== Sus scrofa malonyl CoA:ACP acyltransferase (mitochondrial) (MCAT) ==

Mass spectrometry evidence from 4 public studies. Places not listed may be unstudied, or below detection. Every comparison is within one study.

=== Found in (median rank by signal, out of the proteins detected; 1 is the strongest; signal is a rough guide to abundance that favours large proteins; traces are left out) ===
- anterior pituitary cells — rank 2500 of 6400 (1 study)
- right ventricle — rank 2300 of 5000 (1 study)
- pancreatic ductal organoids — rank 3300 of 8300 (1 study)
- right atrium — rank 2600 of 5200 (1 study)
- left atrium — rank 2700 of 5200 (1 study)
- left ventricle — rank 2700 of 5000 (1 study)
- caudate nucleus — rank 3500 of 5100 (1 study)